HDA14 – Histone deacetylase 14, chloroplastic, Arabidopsis thaliana [Q941D6]

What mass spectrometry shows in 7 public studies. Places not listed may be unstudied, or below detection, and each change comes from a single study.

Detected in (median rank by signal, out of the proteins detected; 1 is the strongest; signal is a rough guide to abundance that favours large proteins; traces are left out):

* seedling; rank 3100 of 5800 (5 studies, 2700 to 4300)
* whole plant; rank 5300 of 10000 (1 study)

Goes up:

* 24 h white light vs 0 h (etiolated) [whole seedlings of Arabidopsis thaliana Col-0 grown 3 days in the dark]: 120× (n=3)
* 48 h white light vs 0 h (etiolated) [whole seedlings of Arabidopsis thaliana Col-0 grown 3 days in the dark]: 100× (n=3)
* 72 h white light vs 0 h (etiolated) [whole seedlings of Arabidopsis thaliana Col-0 grown 3 days in the dark]: 350× (n=3)
* 96 h white light vs 0 h (etiolated) [whole seedlings of Arabidopsis thaliana Col-0 grown 3 days in the dark]: 400× (n=3)

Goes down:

* 150 mM NaCl for 2 days vs untreated, in Col-0 [seedlings of Arabidopsis thaliana Col-0]: 2.3× (n=3)